pfdn5, Prefoldin subunit 5 in Danio rerio

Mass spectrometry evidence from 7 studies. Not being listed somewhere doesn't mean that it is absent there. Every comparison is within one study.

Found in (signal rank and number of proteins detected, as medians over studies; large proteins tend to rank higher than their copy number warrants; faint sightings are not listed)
- endothelial cells — rank 160 of 2000 (1 study)
- larval trunk — rank 1200 of 5700 (1 study)
- atrium — rank 1300 of 5300 (1 study)
- ventricle — rank 1600 of 5000 (1 study)
- liver — rank 1900 of 5200 (1 study)
- sperm — rank 1900 of 4700 (1 study)
- eye — rank 1700 of 2700 (1 study)
- PAC2 cells — rank 2700 of 6400 (1 study)

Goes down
- day 18 (early stationary phase) vs day 7 (mid-exponential phase) — zebrafish PAC2 embryonic cell line cultured cells — 2x (n=3)